Lipids of activated human cord-blood CD4+ T cells (Th0 controls for induced regulatory T-cell cultures)

CD4+CD25− T cells from human umbilical cord blood, depleted of pre-existing CD25+ cells, were activated with anti-CD3 and anti-CD28 antibodies without added cytokines. These Th0 cells are the controls for induced regulatory T cells, which were generated in parallel with IL-2, TGF-β, all-trans retinoic acid and human serum to drive the transcription factor FOXP3. Cellular lipids were profiled by untargeted reversed-phase liquid chromatography–mass spectrometry in positive ion mode.

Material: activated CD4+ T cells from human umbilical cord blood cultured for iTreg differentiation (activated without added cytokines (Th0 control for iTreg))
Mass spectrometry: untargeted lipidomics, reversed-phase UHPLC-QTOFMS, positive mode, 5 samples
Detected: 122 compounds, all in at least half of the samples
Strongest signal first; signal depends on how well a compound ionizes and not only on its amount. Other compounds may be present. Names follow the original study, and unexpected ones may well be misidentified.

SM 34:1;O2
CE 16:0
SM 18:0;O2/16:0
LPC 18:1
PC 16:0/18:1
PC 32:1
SM 42:3;O2
PC 16:0/16:0
SM 32:1;O2
PC 30:0
SM 18:1;O2/24:0
SM 40:1;O2
LPC 16:0
PC 34:2
SM 36:1;O2
SM 16:1;O2/18:1 or SM 18:2;O2/16:0
PE O-16:0/22:6 or PE P-18:0/20:5
SM 42:1;O2
TG 18:1_18:1_18:1
PE 16:0/18:1
PC 36:2
TG 16:0_18:1_18:1
PC 32:2
PE 34:2
TG 50:1
TG 14:0_18:1_18:1
PE 38:4
TG 18:1_18:1_18:2
TG 16:0_18:1_18:2
TG 14:0_16:0_18:1
SM 42:2;O2
TG 16:0_16:0_16:0
TG 54:3
TG 18:1_18:2_18:2
TG 18:0_18:0_18:0
TG 12:0_18:1_18:1 or TG 14:0_16:0_18:2
LPC 18:0
PC 36:3
TG 52:2
TG 52:0
TG 46:0
PC O-32:0
TG 50:0
PC 34:3
TG 16:1_18:1_12:0
PE O-38:5 or PE P-38:4
PE 36:4
TG 50:2
PC 18:0/18:0
PC 36:1
TG 54:4
TG 54:5
TG 16:0_18:2_18:2
TG 52:3
TG 48:1
TG 16:0_18:2_18:3
TG 16:0_16:0_12:0
TG 48:0
TG 16:0_18:0_18:1
TG 18:2_18:2_18:2 or TG 18:1_18:2_18:3
PC 38:3
PC 38:4
TG 47:0
TG 16:0_18:2_12:0
PC O-16:0/18:1
Cer 18:1;O2/24:0
TG 54:6
LPC O-16:0
TG 50:3
TG 48:3
Cer 18:1;O2/16:0
TG 52:4
PC O-34:3
PC 33:1
CE 18:1
PC 36:4
TG 54:2
CE 18:2
PC 38:5
TG 56:5
TG 49:0
Cer 18:1;O2/24:1
PC 31:0
TG 14:0_18:2_18:2
TG 56:3
TG 54:1
PC 38:2
TG 47:1
LacCer 18:1;O2/16:0
TG 49:1
TG 56:4
PC O-34:2
PC 33:0
TG 49:2
PC O-32:1
TG 16:0_18:1_22:5 or TG 18:1_18:1_20:4
TG 52:5
PC 36:5
TG 18:0_18:1_20:4
PC O-38:5
TG 51:1
PC 38:1
PC 35:2
TG 16:0_18:2_22:5
TG 56:2
PC 40:6
PC 40:5
TG 58:6
TG 56:6
TG 52:6
PC 35:1
PC O-36:3
TG 51:3
TG 51:2
PC 38:6
TG 53:3
PC O-36:4
TG 53:2
TG 53:4
PC P-18:0/18:1
TG 16:0_18:2_22:6
TG 58:9

Sphingomyelins dominate the top of the list, led by SM 34:1, together with saturated and monounsaturated phosphatidylcholines such as PC 16:0/18:1 and PC 32:1. Triacylglycerols make up much of the remainder. Because response factors differ between lipid classes in positive-mode electrospray, the ranking across classes should not be read as relative amounts.